## Dach1 (Dachshund family transcription factor 1), Rattus norvegicus

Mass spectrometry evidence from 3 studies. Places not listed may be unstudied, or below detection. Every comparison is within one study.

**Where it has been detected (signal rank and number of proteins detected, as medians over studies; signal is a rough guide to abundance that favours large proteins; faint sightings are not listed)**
- INS-1 cells  #1800 of 5000 (1 study)
- glomerulus  #2900 of 6200 (1 study)
- INS-1E cells  #4600 of 10000 (1 study)
- kidney tubules  #3700 of 5900 (1 study)

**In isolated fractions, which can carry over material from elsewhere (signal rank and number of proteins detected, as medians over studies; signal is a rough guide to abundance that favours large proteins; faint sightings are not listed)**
- INS-1E cells, membranes  #2800 of 9300 (1 study)

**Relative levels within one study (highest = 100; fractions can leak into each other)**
- fractions of INS-1E cells: membranes 100, whole 44, nucleus 19, cytoplasm 16

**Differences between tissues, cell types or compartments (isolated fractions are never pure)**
- Rattus norvegicus INS-1E cells; cytoplasm vs total lysate: 4.2-fold lower (n=3)
- Rattus norvegicus INS-1E cells; membrane fraction vs total lysate: 1.7-fold higher (n=3)
- Rattus norvegicus INS-1E cells; nucleus vs total lysate: 2.4-fold lower (n=3)